**NAGLU, Alpha-N-acetylglucosaminidase, Arabidopsis thaliana [Q9FNA3]**

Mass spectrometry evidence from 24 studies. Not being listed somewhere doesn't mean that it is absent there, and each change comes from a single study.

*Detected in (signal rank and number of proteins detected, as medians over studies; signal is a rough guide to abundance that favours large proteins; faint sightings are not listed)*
- leaf epidermis	no. 990 of 3700 (1 study)
- dry seed	no. 920 of 2800 (1 study)
- seed	no. 700 of 1400 (3 studies, 600 to 780)
- leaf epidermis (Arabidopsis thaliana with Fusarium graminearum)	no. 1200 of 3600 (1 study)
- leaf	no. 1800 of 4000 (2 studies, 1600 to 2100)
- seedling	no. 2300 of 5000 (6 studies, 820 to 3500)
- shoot	no. 2600 of 6100 (2 studies, 1900 to 3400)
- whole plant	no. 3100 of 8500 (2 studies, 2900 to 3300)
- cell suspension culture	no. 2700 of 4800 (1 study)
- root	no. 3600 of 7100 (2 studies, 3100 to 4100)

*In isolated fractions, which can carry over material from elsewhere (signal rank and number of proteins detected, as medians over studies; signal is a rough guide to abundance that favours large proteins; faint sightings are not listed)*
- leaf, apoplastic fluid	no. 150 of 1300 (1 study)
- leaf apoplast, apoplastic fluid	no. 350 of 1400 (2 studies, 240 to 450)
- leaf apoplast, apoplastic fluid (Arabidopsis thaliana with Albugo laibachii)	no. 520 of 2000 (1 study)
- leaf apoplast, apoplastic fluid (Arabidopsis thaliana with Albugo candida)	no. 580 of 2000 (1 study)
- seed, monosomes	no. 1100 of 6300 (1 study)
- seed, polysomes	no. 1100 of 5300 (1 study)

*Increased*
- seeds of Arabidopsis thaliana accession Cvi-0 vs seeds of Arabidopsis thaliana accession Col-0 | Cvi-0 vs Col-0, imbibed seeds, monosomal fraction | 2.4x (n=3)
- seeds of Arabidopsis thaliana accession Cvi-0 vs seeds of Arabidopsis thaliana accession Col-0 | Cvi-0 vs Col-0, imbibed seeds, polysomal fraction | 2.6x (n=3)
- 8-day-old dark-grown seedlings of Arabidopsis thaliana | lon1-1 mutant vs wild type Col-0 | 1.7x (n=3)
- Arabidopsis thaliana Col-0 plants | carbon starvation vs control with carbon | 1.9x (n=4)
- Arabidopsis thaliana plants | nitrogen starvation vs control with nitrogen, in atg8 nine-gene mutant | 1.6x (n=4)

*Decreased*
- apoplastic cell wall-associated proteins extracted with CaCl2 from rosettes of Arabidopsis thaliana accession N14 | cold acclimation vs non-acclimated | 1.8x (n=4)
- seeds of Arabidopsis thaliana Col-0 | 72 h vs 48 h after imbibition | 3.2x (n=3)
- whole seedlings of Arabidopsis thaliana Col-0 grown 3 days in the dark | 12 h white light vs 0 h (etiolated) | 1.7x (n=3)
- whole seedlings of Arabidopsis thaliana Col-0 grown 3 days in the dark | 24 h white light vs 0 h (etiolated) | 2x (n=3)
- whole seedlings of Arabidopsis thaliana Col-0 grown 3 days in the dark | 48 h white light vs 0 h (etiolated) | 2.2x (n=3)
- whole seedlings of Arabidopsis thaliana Col-0 grown 3 days in the dark | 72 h white light vs 0 h (etiolated) | 2.7x (n=3)